**HEAT repeat-containing protein 6 (HEATR6), Homo sapiens**

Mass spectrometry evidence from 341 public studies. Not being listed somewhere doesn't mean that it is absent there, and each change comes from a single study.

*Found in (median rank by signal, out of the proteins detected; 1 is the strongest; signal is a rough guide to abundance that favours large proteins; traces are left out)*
  MCF7-TR cells	no. 560 of 3100 (1 study)
  MCF7 and T47D cells	no. 1200 of 7400 (1 study)
  MCF-7 cells	no. 990 of 4400 (32 studies, middle half 700 to 1500)
  coronary artery endothelial cells	no. 1500 of 4800 (1 study)
  mammary epithelial and breast cancer cell lines	no. 1400 of 4300 (1 study)
  brain organoids (Homo sapiens with Oropouche virus)	no. 1700 of 5200 (1 study)
  OVCAR-8 cells	no. 2000 of 6300 (2 studies, 1800 to 2200)
  D283 Med cells	no. 2600 of 9600 (1 study)
  SaOS-2 cells	no. 2200 of 7000 (1 study)
  LM2 cells	no. 2400 of 7400 (1 study)
  Merkel cell carcinoma xenograft tumor (Homo sapiens with Mus musculus)	no. 2900 of 11000 (1 study)
  1321N1 cells	no. 3100 of 11000 (1 study)
  QH cells	no. 1800 of 3500 (1 study)
  cerebral cortex	no. 2200 of 5600 (1 study)
  A1847 cells	no. 2100 of 4400 (1 study)
  MEL202 R625G-DEG cells	no. 2900 of 7900 (1 study)
  22Rv1 cells	no. 2600 of 6300 (2 studies, 1600 to 3600)
  U2OS cells	no. 2600 of 6500 (14 studies, middle half 2400 to 3200)
  OCI-AML2 cells	no. 2200 of 4400 (1 study)
  GSC456 glioblastoma stem cells	no. 2900 of 7000 (1 study)
  RC-K8 cells	no. 3100 of 7800 (1 study)
  ERα-CALUX cells	no. 2400 of 4700 (1 study)
  A549 cells (Homo sapiens with Simian adenovirus Y25 with Severe acute respiratory syndrome coronavirus 2)	no. 2900 of 6400 (1 study)
  PSN1 cells	no. 3400 of 8900 (1 study)
  urothelial cells	no. 3200 of 7500 (1 study)
  H1299 cells	no. 3200 of 7500 (2 studies, 2900 to 3500)
  Flp-In T-REx 293 cells	no. 3400 of 8300 (1 study)
  TIG-3 cells	no. 3100 of 6700 (1 study)
  SH-SY5Y cells	no. 3300 of 7500 (9 studies, middle half 2900 to 3900)
  Ewing sarcoma cells	no. 3300 of 7300 (1 study)
  OCI-AML3 cells	no. 2500 of 4300 (1 study)
  NB1 cells	no. 3500 of 8300 (2 studies, 3100 to 3900)
  1BR3-hTERT cells	no. 3300 of 7400 (1 study)
  urothelial cells (Homo sapiens with BK polyomavirus)	no. 3400 of 7500 (1 study)
  embryonic stem cells	no. 3500 of 8100 (4 studies, 2900 to 4600)
  LX-2 cells	no. 3300 of 7300 (2 studies, 3000 to 3700)
  SCC13 cells	no. 2600 of 4400 (1 study)
  HCT116 cells	no. 3100 of 6100 (23 studies, middle half 2700 to 3700)
  renal proximal tubular epithelial cells	no. 3400 of 7500 (1 study)
  kidney tubular epithelial cells	no. 3800 of 9200 (1 study)
  renal proximal tubular epithelial cells (Homo sapiens with BK polyomavirus)	no. 3400 of 7500 (1 study)
  A2780 cells	no. 3500 of 7600 (2 studies, 3300 to 3600)
  A549 cells (Homo sapiens with Influenza B virus)	no. 2900 of 5300 (1 study)
  OE33 cells	no. 2500 of 3700 (1 study)
  glioblastoma cells	no. 3800 of 8700 (2 studies, 3700 to 3900)
  cultured breast cell line	no. 3500 of 6900 (1 study)
  embryoid bodies	no. 3500 of 7200 (1 study)
  HEK293A cells	no. 2800 of 4400 (1 study)
  induced neurons	no. 3700 of 7800 (2 studies, 3000 to 4500)
  TEX cells	no. 3500 of 6800 (1 study)
  cholangiocytes	no. 3700 of 7500 (1 study)
  K029A cells	no. 3400 of 6300 (1 study)
  HEK293T cells	no. 3700 of 7100 (20 studies, middle half 2900 to 4400)
  A375 cells	no. 3700 of 7200 (4 studies, 3200 to 3900)
  foreskin fibroblasts	no. 3700 of 7200 (1 study)
  dermal fibroblasts	no. 3700 of 7100 (2 studies, 3200 to 4200)
  A549 cells (Homo sapiens with Human adenovirus C serotype 5)	no. 3300 of 5600 (1 study)
  PNT1A cells	no. 3200 of 5300 (1 study)
  HCCLM3 cells	no. 3400 of 5800 (1 study)
  HEK293 cells	no. 3800 of 7200 (20 studies, middle half 3100 to 4400)
  lentoid bodies	no. 4200 of 8700 (1 study)
  LPS141 cells	no. 3600 of 6600 (1 study)
  MelJuSo cells	no. 3700 of 6700 (1 study)
  SCaBER cells	no. 3300 of 5400 (1 study)
  BT-474 cells	no. 3500 of 6100 (3 studies, 2200 to 3900)
  iPS cells	no. 3800 of 7100 (2 studies, 3000 to 4700)
  H4 cells	no. 3300 of 5100 (1 study)
  PC-3 cells	no. 3700 of 6400 (5 studies, 2800 to 4400)
  CD34+ hematopoietic stem/progenitor cells	no. 3800 of 7000 (1 study)
  MEG-01 cells	no. 4000 of 7400 (1 study)
  A673 cells	no. 3500 of 5900 (2 studies, 3000 to 4100)
  A549 cells	no. 3900 of 7300 (14 studies, middle half 3400 to 4200)
  differentiated neural progenitor cells	no. 3600 of 5900 (1 study)
  LS180 cells	no. 4800 of 11000 (1 study)
  trophectoderm-like cells	no. 4300 of 8600 (1 study)
  KBM-7 cells	no. 4100 of 7500 (1 study)
  skin fibroblasts	no. 3800 of 6500 (2 studies, 2800 to 4800)
  sperm	no. 3900 of 6800 (2 studies, 3100 to 4600)
  HMC3 cells	no. 4200 of 8100 (2 studies, 3100 to 5300)
  giant cell tumor of bone cells	no. 3900 of 7000 (1 study)
  cancer cell lines	no. 4000 of 7300 (1 study)
  DU145 cells	no. 3700 of 6200 (2 studies, 3400 to 4000)
  SUM159PT cells	no. 3900 of 6800 (2 studies)
  GAMG cells	no. 4000 of 7000 (2 studies, 3700 to 4200)
  iPSC-derived cardiomyocytes	no. 5000 of 11000 (1 study)
  Jurkat cells	no. 4100 of 7300 (6 studies, 1100 to 4800)
  Ramos cells	no. 4000 of 6800 (1 study)
  SKOV3-IP1 cells	no. 3800 of 6300 (1 study)
  fibroblasts (Homo sapiens with human cytomegalovirus)	no. 3900 of 6600 (1 study)
  T-ALL cells	no. 4200 of 7500 (1 study)
  A549 cells (Homo sapiens with Influenza A virus)	no. 4500 of 8600 (3 studies, 2900 to 5400)
  HEL cells	no. 3600 of 5500 (1 study)
  AC16 cells	no. 3900 of 6500 (2 studies, 3600 to 4200)
  HT-1080 cells	no. 4500 of 8500 (2 studies, 4400 to 4600)
  HaCaT cells (Homo sapiens with Human alphaherpesvirus 1)	no. 3700 of 5800 (1 study)
  COR-L24 cells	no. 4500 of 8500 (1 study)
  KYSE-270 cells	no. 4400 of 8300 (1 study)
  Flp-In 293 cells	no. 4300 of 7700 (1 study)
  RCC4 cells	no. 3900 of 6300 (1 study)
  THP-1 macrophages	no. 3900 of 6300 (2 studies, 3400 to 4400)
  T-REx-293 cells	no. 4700 of 8900 (1 study)
  HFFF-TERT fibroblasts (Homo sapiens with human cytomegalovirus)	no. 3700 of 5800 (1 study)
  lymphoma cell lines	no. 4700 of 9100 (1 study)
  JJN-3 cells	no. 4600 of 8400 (1 study)
  Huh7 cells	no. 4900 of 9800 (3 studies, 3900 to 5800)
  T47D cells	no. 4100 of 6900 (1 study)
  induced pluripotent stem cells	no. 4400 of 7800 (11 studies, middle half 3300 to 5100)
  U-87 MG cells	no. 4400 of 7900 (2 studies, 3900 to 5000)
  pancreatic cancer cells	no. 4000 of 6300 (1 study)
  iPSC-derived neuronal cells	no. 4400 of 7600 (1 study)
  T24 cells	no. 4400 of 7700 (2 studies, 3800 to 5000)
  MM.1S cells	no. 4600 of 8300 (1 study)
  HaCaT cells	no. 4600 of 8400 (3 studies, 3800 to 5100)
  telencephalic organoids	no. 3900 of 5900 (1 study)
  K562 cells	no. 4300 of 7300 (7 studies, 3100 to 5600)
  Ewing sarcoma xenograft tumors (Homo sapiens with Mus musculus)	no. 3800 of 5600 (1 study)
  NALM-6 cells	no. 4600 of 8100 (1 study)
  SK-N-BE(2) cells (Homo sapiens with Human alphaherpesvirus 3)	no. 3800 of 5600 (1 study)
  neural progenitor cells	no. 4400 of 7500 (2 studies, 4100 to 4700)
  fibroblasts	no. 4400 of 7300 (1 study)
  hTERT RPE-1 cells	no. 4500 of 7800 (2 studies, 4400 to 4600)
  fibroblasts (Homo sapiens with Murine respirovirus)	no. 4400 of 7300 (1 study)
  cerebral organoids	no. 4300 of 7200 (2 studies, 4200 to 4500)
  cardiac organoids	no. 4100 of 6600 (1 study)
  RKO cells	no. 4300 of 7000 (3 studies, 3200 to 4800)
  MDA-MB-231 cells	no. 4100 of 6500 (12 studies, middle half 3700 to 4400)
  mesenchymal stem cells	no. 4400 of 7500 (1 study)
  SK-MEL-28 cells	no. 5400 of 11000 (1 study)
  U251 cells	no. 4200 of 6500 (2 studies, 3500 to 4900)
  HepG2 cells	no. 4600 of 8000 (8 studies, middle half 3900 to 4700)
  HEK293 Flp-In cells	no. 4800 of 8400 (1 study)
  SNU-387 cells	no. 4100 of 6300 (2 studies, 3100 to 5200)
  mammary xenograft tumor (Homo sapiens with Mus musculus)	no. 4800 of 8300 (1 study)
  BJ-5ta cells	no. 4200 of 6400 (1 study)
  melanoma cells	no. 4500 of 7400 (1 study)
  bone marrow mesenchymal stem cells	no. 4400 of 7100 (1 study)
  THP-1 macrophages (Homo sapiens with Vaccinia virus)	no. 4500 of 7200 (1 study)
  glioma stem cells	no. 4900 of 8500 (2 studies, 4500 to 5300)
  VCaP cells	no. 4500 of 7100 (1 study)
  NCI-H660 cells	no. 5200 of 9500 (1 study)
  iPSC-derived astrocytes (Homo sapiens with JC polyomavirus)	no. 4700 of 7600 (1 study)
  cultured cancer cells	no. 4900 of 8300 (1 study)
  TT cells	no. 4900 of 8100 (1 study)
  NCI-H1568 cells	no. 4600 of 7200 (1 study)
  HT-29 cells	no. 5100 of 8600 (2 studies, 4800 to 5300)
  LNCaP cells	no. 4500 of 6700 (3 studies, 3800 to 4600)
  pancreatic tumor	no. 4800 of 7600 (1 study)
  SK-N-BE(2) cells	no. 4500 of 6600 (2 studies, 3700 to 5200)
  iPSC-derived neurons	no. 5000 of 8100 (3 studies, 4600 to 5200)
  BLM cells	no. 4900 of 7700 (1 study)
  osteosarcoma cells	no. 4700 of 7100 (1 study)
  MCF10A cells	no. 5100 of 8400 (2 studies, 4500 to 5600)
  DLD-1 cells	no. 5200 of 8900 (3 studies, 3500 to 5800)
  iPSC-derived endothelial cells	no. 4600 of 6700 (1 study)
  liver sinusoidal endothelial cells	no. 4600 of 6800 (1 study)
  osteoblasts	no. 4700 of 7100 (1 study)
  MV4-11 cells	no. 4900 of 7400 (3 studies, 4700 to 5000)
  ovarian tumor	no. 4900 of 7300 (1 study)
  MDA-MB-468 cells	no. 5900 of 11000 (1 study)
  HAP1 cells	no. 5000 of 7600 (5 studies, 2300 to 5900)
  SK-MEL-147 cells	no. 5200 of 8000 (1 study)
  MIA PaCa-2 cells	no. 4900 of 7000 (1 study)
  QBI-293 cells	no. 4900 of 7000 (1 study)
  293T cells	no. 5100 of 7600 (1 study)
  iPSC-derived neural cells	no. 5300 of 8300 (1 study)
  293T cells (Homo sapiens with Severe acute respiratory syndrome coronavirus 2)	no. 5100 of 7600 (1 study)
  placenta barrier model	no. 5000 of 7200 (1 study)
  BE(2)-C cells	no. 5200 of 7400 (1 study)
  LS1034 cells	no. 5400 of 7900 (1 study)
  NCI-H1975 cells	no. 5400 of 7900 (1 study)
  NCI-H2030 cells	no. 5500 of 7900 (1 study)
  NCI-H929 cells	no. 5700 of 8500 (1 study)
  PANC-1 cells	no. 5700 of 8400 (1 study)
  SW480 cells	no. 5900 of 8800 (2 studies, 5800 to 6000)
  BT-20 cells	no. 5700 of 8100 (1 study)
  prostate cancer cells	no. 6200 of 9600 (1 study)
  MAST109 cells	no. 6000 of 8700 (1 study)
  Mast97 cells	no. 6000 of 8700 (1 study)
  iPSC-derived dopaminergic neurons	no. 6100 of 8800 (1 study)

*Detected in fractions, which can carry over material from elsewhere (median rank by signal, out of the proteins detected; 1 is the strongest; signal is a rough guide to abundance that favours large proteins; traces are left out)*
  iPSC-derived cardiac fibroblast matrix, decellularized extracellular matrix	no. 340 of 5700 (1 study)
  HEK293 cells, polysome fractions 11-20	no. 520 of 2300 (1 study)
  MCF7 cells, extracellular vesicles	no. 640 of 2600 (1 study)

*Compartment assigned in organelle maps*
  cytosol	NCI-H1568 cells, NCI-H2009 cells, SGBS adipocytes, SGBS preadipocytes, A549 cells

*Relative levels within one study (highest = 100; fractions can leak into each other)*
  MCF7 cells 100, LCC2 cells 69, HCC70 cells 22, HCC1954 cells 22, down to HCC1569 cells 14
  MCF7 cells 100, HCC1419 cells 27, CAL-51 cells 26, MDA-MB-157 cells 24, down to BT-20 cells 14
  HCC2157 cells 100, HCC1599 cells 90, MDA-MB-231 cells 70, MDA-MB-453 cells 67, down to SUM185PE cells 40
  SK-N-AS cells 100, HEK293T cells 80, Jurkat cells 41, CAL-33 cells 29
  HCT116 cells 100, U2OS cells 91, HEK293T cells 69, RPE1 cells 48
  MCF7 cells 100, LPS141 cells 15, BLM cells 13, SK-MEL-147 cells 11, down to A431 cells 6
  fractions of neural stem cells: cytosol 100, whole 85, nucleus 27

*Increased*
  EBV infection (4 days) vs uninfected — primary B cells isolated from human peripheral blood and cultured — 1.5-fold (n=3)
  triple-negative breast tumor vs matched adjacent non-tumor tissue — surgically resected breast tissue from patients with triple-negative breast cancer — 2.5-fold (n=9)
  SARS-CoV-2 infection (24 h) vs mock — human Calu-3 cells — 1.4-fold (n=3)
  14 days on 2D polystyrene vs day 0 — CD34-positive hematopoietic stem cells from mobilized peripheral blood of healthy donors, expanded in vitro — 1.8-fold (n=4)
  14 days on 3D PDMS scaffolds vs day 0 — CD34-positive hematopoietic stem cells from mobilized peripheral blood of healthy donors, expanded in vitro — 1.8-fold (n=4)
  iPSC 201B7 vs parental dermal fibroblasts — human induced pluripotent stem cells 201B7 vs human dermal fibroblasts HDF1388 in culture — 1.6-fold (n=3)
  chronic BRAF-inhibitor resistant vs parental, both DMSO-treated — human K029A melanoma cells — 1.5-fold (n=3)
  hypoxia (1% O2, 48 h) then 5-day normoxic recovery vs normoxia at day 25 — iPSC-derived kidney organoids at day 25 of differentiation — 1.5-fold (n=4)
  LNCaP prostate cancer cells vs benign RWPE-1 cells, both in MEM — human LNCaP prostate cancer cells vs human RWPE-1 benign prostate epithelial cells — 1.7-fold (n=3)
  cisplatin-resistant vs cisplatin-sensitive — human MDA-MB-231 triple-negative breast cancer cells — 1.5-fold (n=3)
  PC3 prostate cancer cells vs benign RWPE-1 cells, both in MEM — human PC3 prostate cancer cells vs human RWPE-1 benign prostate epithelial cells — 3.1-fold (n=3)
  doxycycline-induced EWSR1-FLI1 knockdown vs untreated — human RD-ES Ewing sarcoma cells with doxycycline-inducible EWSR1-FLI1 shRNA — 1.7-fold (n=3)
  10 µM L41 (72 h) vs untreated — human U251 glioblastoma cells — 1.6-fold (n=3)
  10 µM ALGERNON (72 h) vs untreated — human U251 glioblastoma cells — 1.7-fold (n=3)

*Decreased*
  BRAF-inhibitor-resistant A375R vs parental A375, both DMSO-treated — BRAF-inhibitor-resistant human A375R melanoma cells selected with PLX4032 vs human A375 melanoma cells — 1.7-fold (n=4)
  3D culture vs 2D adherent culture, control shGFP cells — human A673 Ewing sarcoma cells — 1.3-fold (n=3)
  covalent PIN1 inhibitor CL41 vs DMSO — cultured human cells — 1.4-fold (n=2)
  covalent PIN1 inhibitor CL71 vs DMSO — cultured human cells — 1.4-fold (n=2)
  embryoid body differentiation vs undifferentiated stem cells — embryoid bodies differentiated from human HS980 embryonic stem cells vs human HS980 embryonic stem cells — 1.4-fold (n=3)
  hypoxia (1% O2, 1 week) vs normoxia (21% O2) — human HEK293 wild-type cells — 2.8-fold (n=3)
  HNF4A SUMO consensus motif mutant (K365R, D367A) vs wild type, at day 9 — hepatic progenitor cells (day 9 of differentiation) derived from human embryonic stem cells — quantified only in Day 9 WT (n=4)
  narciclasine (24 h) vs DMSO — human HMC3 microglial cells — 2-fold (n=3)
  Torin2 (24 h) vs DMSO — human HMC3 microglial cells — 1.8-fold (n=3)
  Inflachromene (5 days) vs untreated — proliferative early-passage human IMR90 lung fibroblasts — 1.6-fold (n=3)
  DMAG-17 (3 days) vs untreated — proliferative early-passage human IMR90 lung fibroblasts — 4.4-fold (n=3)
  9 days of differentiation vs undifferentiated iPSCs — human iPSC-derived NGN2-induced glial-free excitatory neurons (igNeurons) differentiated from iPSCs — 1.7-fold (n=3)
  day 40 neurons vs undifferentiated iPSCs — human iPSC-derived NGN2-induced glial-free excitatory neurons (igNeurons) differentiated from iPSCs — 1.6-fold (n=3)
  day 60 vs day 5 of maturation, wild type — human iPSC-derived cardiomyocytes — quantified only in WT day 5 (n=3)
  day 14 of neuronal differentiation vs undifferentiated iPSCs — human KOLF2.1J iPSCs differentiated into neurons in culture — 1.6-fold (n=5)
  day 21 of neuronal differentiation vs undifferentiated iPSCs — human KOLF2.1J iPSCs differentiated into neurons in culture — 2-fold (n=5)
  day 7 of differentiation vs day 0 iPSCs — human Ff-I01 iPSCs differentiated into hepatocyte-like cells in 2D culture — 1.9-fold (n=3)
  day 9 of differentiation vs day 0 iPSCs — human Ff-I01 iPSCs differentiated into hepatocyte-like cells in 2D culture — 1.5-fold (n=3)
  day 11 of differentiation vs day 0 iPSCs — human Ff-I01 iPSCs differentiated into hepatocyte-like cells in 2D culture — 1.7-fold (n=3)
  day 13 of differentiation vs day 0 iPSCs — human Ff-I01 iPSCs differentiated into hepatocyte-like cells in 2D culture — 1.9-fold (n=3); this study has 2 more such comparisons
  basal-out suspension culture vs Matrigel culture, both in differentiation medium for 6 days — human jejunal enteroids derived from adult stem cells — 2.7-fold (n=4)
  apical-out suspension culture vs Matrigel culture, both in differentiation medium for 6 days — human jejunal enteroids derived from adult stem cells — 5-fold (n=4)
  FGF2 (24 h) vs control — human MCF-7 breast cancer cells — 1.6-fold (n=3)
  FGF4 (24 h) vs control — human MCF-7 breast cancer cells — 1.6-fold (n=3)
  long-term estrogen-deprived (LTED) vs parental, both serum-starved and unstimulated — human MCF7 breast cancer cells — 1.7-fold (n=3)
  tamoxifen-resistant (TAMR) vs parental, both serum-starved and unstimulated — human MCF7 breast cancer cells — 2.5-fold (n=3)
  NEDD4 siRNA knockdown vs control siRNA — human MDA-MB-231 breast cancer cells — 1.3-fold (n=3)
  day 59 duct-like organoids vs day 13 pancreatic progenitors — pancreatic cells differentiated in vitro from human embryonic stem cell line HUES8 — 1.5-fold (n=3)
  5 uM brequinar (24 h) vs DMSO — human PaTu-8988T pancreatic cancer cells — 1.3-fold (n=3)
  long-term zinc treatment vs untreated — human PC-3 prostate cancer cells — 2.3-fold (n=3)
  day 3 vs day 0 of neuronal induction, 2D culture — human ReNcell neural stem cells differentiated into neurons — 1.5-fold (n=2)
  day 8 vs day 0 of neuronal induction, 2D culture — human ReNcell neural stem cells differentiated into neurons — 1.7-fold (n=2)
  day 18 vs day 0 of neuronal induction, 2D culture — human ReNcell neural stem cells differentiated into neurons — 1.4-fold (n=2)
  palbociclib alone (enlarged) vs palbociclib plus Torin1 for 6 days — human RPE1 cells arrested in G1 with palbociclib — 1.5-fold (n=3)
  retinoic acid (7 days) vs vehicle — human SH-SY5Y neuroblastoma cells — 3.5-fold (n=3)
  aging vs control — human WI-38 fibroblast cells — 2.3-fold

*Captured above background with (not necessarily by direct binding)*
  PIH1D1 BioID vs EGFP BioID, with FBS — streptavidin pull-downs of BioID-labelled proteins from human Flp-In T-REx 293 cells — quantified only in PIH1D1 FBS (n=3)
  wild-type Sec61b pull-down vs control pull-down — Sec61b pull-downs from human HEK293 cells — quantified only in Sec61b WT (n=2)
  wild-type Sec61b pull-down with ER stress-inducing drug vs control pull-down — Sec61b pull-downs from human HEK293 cells — quantified only in Sec61b WT + drug (n=2)
  wild-type GCase pull-down vs empty vector control — anti-FLAG pull-downs from human Flp-In T-REx HEK293 cells inducibly expressing V5-FLAG-tagged GCase or empty vector — 5.7-fold (n=2)
  E326K GCase pull-down vs empty vector control — anti-FLAG pull-downs from human Flp-In T-REx HEK293 cells inducibly expressing V5-FLAG-tagged GCase or empty vector — 5.1-fold (n=2)
  L444P GCase pull-down vs empty vector control — anti-FLAG pull-downs from human Flp-In T-REx HEK293 cells inducibly expressing V5-FLAG-tagged GCase or empty vector — 5.2-fold (n=2)
  PSMC2-BirA* pull-down vs BirA* alone — streptavidin pull-downs from human HEK293T (Flp-In T-REx 293) cells with tetracycline-induced expression of the biotin ligase BirA*, grown with biotin — 14-fold (n=4)
  Af1521 beads vs empty beads, with wild-type PARP14 expressed — Af1521 macrodomain pull-downs from human HEK293T cells expressing YFP-PARP14 vs empty control-bead pull-downs from human HEK293T cells expressing YFP-PARP14 — quantified only in WT Af1521 (n=5, technical repeats)
  GFP-TSPN6 pull-down vs GFP alone — anti-GFP pull-downs from human MCF-7 cells overexpressing GFP-tagged proteins vs anti-GFP pull-downs from human MCF-7 cells overexpressing GFP — 2.7-fold (n=4)
  Flag-UBL3 pull-down vs Flag empty vector — anti-FLAG pull-downs from human MDA-MB-231 cells — quantified only in Flag-UBL3 (n=3)
  Flag-UBL3 pull-down vs Flag-UBL3 C113/114A mutant pull-down — anti-FLAG pull-downs from human MDA-MB-231 cells — quantified only in Flag-UBL3 (n=3)
  G3BP1-APEX vs NES-APEX pull-down, both with QUMA-1 and arsenate stress — streptavidin pull-downs of APEX-biotinylated proteins from tetracycline-induced human U2OS cells under sodium arsenate stress — 2-fold (n=4)

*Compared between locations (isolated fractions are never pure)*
  nucleus vs cytosol, resting cells — Homo sapiens CD4+ T cells — 2.8-fold lower (n=3)
  membrane/organelle fraction vs cytosol, resting cells — Homo sapiens CD4+ T cells — 2.2-fold lower (n=3)
  nuclear fraction vs cytoplasmic fraction — Homo sapiens HEK293F cells — 12-fold lower (n=4)
  MCF-7 vs HEK293 cells — Homo sapiens — 7.8-fold higher (n=3)
  nucleus vs whole cell input — human neural stem cells — 2.7-fold lower (n=4)
  nucleus vs cytosol — human neural stem cells — 3.3-fold lower (n=4)

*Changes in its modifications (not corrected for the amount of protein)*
  S336 phosphorylation (Q6AI08): CT45 siRNA vs control siRNA, untreated — human 59M ovarian cancer cells — 4.1-fold higher (n=4)
  S336 phosphorylation (Q6AI08): MRTX1257 (24 h) vs DMSO — human NCI-H358 lung cancer cells — 1.4-fold higher (n=4)
  S336 phosphorylation (Q6AI08): 10% serum (10 min) vs untreated — human ML-1 cells — 11-fold lower (n=4)
  S336 phosphorylation (Q6AI08): USP7 inhibitor (2 h) vs untreated — human retinal pigment epithelial cells — 1.3-fold higher (n=3)
  S336 phosphorylation (Q6AI08): USP7 inhibitor (4 h) vs untreated — human retinal pigment epithelial cells — 1.8-fold higher (n=2)
  S336 phosphorylation (Q6AI08): okadaic acid vs untreated — human retinal pigment epithelial cells — 2.3-fold higher (n=3)
  S336 phosphorylation (Q6AI08): differentiated adipocytes (solvent) vs preadipocytes — differentiated human SGBS adipocytes at day 12 vs human SGBS preadipocytes — 4.4-fold higher (n=4)
  S337 phosphorylation (Q6AI08): CT45 siRNA vs control siRNA, untreated — human 59M ovarian cancer cells — 3.8-fold higher (n=4)
  S643 phosphorylation (Q6AI08): 10% serum (10 min) vs untreated — human cardiac myocytes (HCM) in culture — 1.7-fold lower (n=4)
  S643 phosphorylation (Q6AI08): 10% serum (10 min) vs untreated — human DLD-1 cells — 1.9-fold lower (n=4)
  S643 phosphorylation (Q6AI08): tamoxifen-resistant (TAMR) vs parental, both serum-starved and unstimulated — human MCF7 breast cancer cells — 6.2-fold lower (n=3)
  S643 phosphorylation (Q6AI08): cisplatin for 24 h vs untreated, V5-CT45 cells — human OVCAR5 ovarian cancer cells — 1.7-fold lower (n=4)
  S643 phosphorylation (Q6AI08): copanlisib plus subasumstat (24 h) vs vehicle control (24 h) — human pancreatic ductal adenocarcinoma cells — 1.6-fold higher (n=3)
  S643 phosphorylation (Q6AI08): 2 µM rosiglitazone vs solvent control — differentiated human SGBS adipocytes at day 12 — 4-fold higher (n=4)
  S643 phosphorylation (Q6AI08): differentiated adipocytes (solvent) vs preadipocytes — differentiated human SGBS adipocytes at day 12 vs human SGBS preadipocytes — 2.2-fold lower (n=4)
  S9 phosphorylation (Q6AI08): 10% serum (10 min) vs untreated — human cardiac myocytes (HCM) in culture — 2.8-fold higher (n=4)
  S9 phosphorylation (Q6AI08): 10% serum (10 min) vs untreated — human HaCaT cells — 17-fold higher (n=4)
  S9 phosphorylation (Q6AI08): 10% serum (10 min) vs untreated — human HepG2 cells — 1.8-fold higher (n=4)